Homo sapiens RELT (Tumor necrosis factor receptor superfamily member 19L)

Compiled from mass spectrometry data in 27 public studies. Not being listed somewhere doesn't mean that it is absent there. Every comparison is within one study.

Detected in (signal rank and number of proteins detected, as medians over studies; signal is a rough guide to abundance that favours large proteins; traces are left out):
urine; rank 410 of 1500 (7 studies, 200 to 1100)
IMR-90 cells; rank 2000 of 8100 (1 study)
MDA-MB-468 cells; rank 6600 of 11000 (1 study)
Huh7 cells; rank 6800 of 11000 (1 study)

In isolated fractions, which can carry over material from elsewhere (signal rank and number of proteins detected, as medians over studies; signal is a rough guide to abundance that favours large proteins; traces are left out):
OVCAR-8 cells, cell surface; rank 180 of 1300 (1 study)
HEK293T cells, lysosomes; rank 760 of 2600 (1 study)
colorectal cancer organoids, culture medium; rank 940 of 3700 (1 study)
K562 cells, lysosomal insoluble fraction; rank 1000 of 3600 (1 study)

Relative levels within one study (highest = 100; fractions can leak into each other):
REH cells cell surface 100, SEM cells cell surface 44, RS4;11 cells cell surface 39, TOM-1 cells cell surface 32, down to EBV B lymphoblastoid cells cell surface 19
COG-LL-317 cells 100, NALL-1 cells 86, MHH-CALL-4 cells 84, REH cells 67, down to NALM-16 cells 25
fractions of MDA-MB-231 cells: small extracellular vesicles 100, blebbisomes 86, motile vesicles 68, large extracellular vesicles 24

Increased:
auxin-induced UPF1 depletion (15 h) vs DMSO — human HCT116 cells with auxin-inducible degron-tagged UPF1 — 1.5-fold (n=5)
LYSET knockout vs wild type — lysosomes purified from human HEK293T cells — 2.3-fold (n=3)
narciclasine (24 h) vs DMSO — human HMC3 microglial cells — 2.7-fold (n=3)
elesclomol with CuCl2 vs vehicle (DMSO) — human HT-1080 fibrosarcoma cells — 2.6-fold (n=3)
RSL3 vs vehicle (DMSO) — human HT-1080 fibrosarcoma cells — 1.6-fold (n=3)
NCGC-6782 (1 µM, 24 h) vs DMSO — human HT-1080 cells — 3.6-fold (n=4)
10 mM FAC vs untreated — human Huh7 hepatoma cells — 1.7-fold (n=4)
day 1 vs day 0 of neuronal differentiation — H9 human embryonic stem cells differentiating into induced neurons by NGN2 induction — 1.8-fold (n=2)
day 2 vs day 0 of neuronal differentiation — H9 human embryonic stem cells differentiating into induced neurons by NGN2 induction — 1.6-fold (n=2)
chronic BRAF-inhibitor resistant vs parental, both DMSO-treated — human K029A melanoma cells — 1.6-fold (n=3)
MYLIP knockdown vs non-targeting control — lysosomes isolated by Lyso-IP from human K562 CRISPRi cells (total lysosomal extract) — 1.8-fold (n=3)
ATP6V1E1 knockdown vs non-targeting control — lysosomes isolated by Lyso-IP from human K562 CRISPRi cells (total lysosomal extract) — 2.4-fold (n=3)
EZH2 inhibitor vs DMSO — human OCI-Ly18 diffuse large B cell lymphoma cells — 1.7-fold (n=4)
EZH2 inhibitor vs DMSO — human OCI-Ly7 diffuse large B cell lymphoma cells — 1.5-fold (n=4)

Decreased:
adipogenic differentiation (14 days) vs undifferentiated — human bone marrow-derived mesenchymal stromal cells expanded in culture — quantified only in MSC (n=5)
replicative senescent vs proliferative — NP-40-insoluble fraction of human IMR90 lung fibroblasts — 2.3-fold (n=4)
replicative senescence vs proliferative cells — human IMR90 lung fibroblasts — 1.5-fold (n=4)
replicative senescence vs proliferative — human IMR90 lung fibroblasts — 1.6-fold (n=4)
day 4 vs day 0 of neuronal differentiation — H9 human embryonic stem cells differentiating into induced neurons by NGN2 induction — 1.3-fold (n=2)
CKD stage 5 vs healthy controls — urine of adult people — 10-fold (n=6)

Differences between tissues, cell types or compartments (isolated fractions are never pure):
100,000 g pellet vs 10,000 g pellet — extracellular vesicles from conditioned medium of human Jurkat cells — quantified only in 100K pellet (n=3)

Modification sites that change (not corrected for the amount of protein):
T223 phosphorylation (Q969Z4): DYRK1A(WT)-SFB overexpression vs parental — human RPE-1 retinal pigment epithelial cells — 1.6-fold higher (n=4)
T223 phosphorylation (Q969Z4): kinase-dead DYRK1A(K188R)-SFB vs wild-type DYRK1A-SFB overexpression — human RPE-1 retinal pigment epithelial cells — 1.8-fold lower (n=4)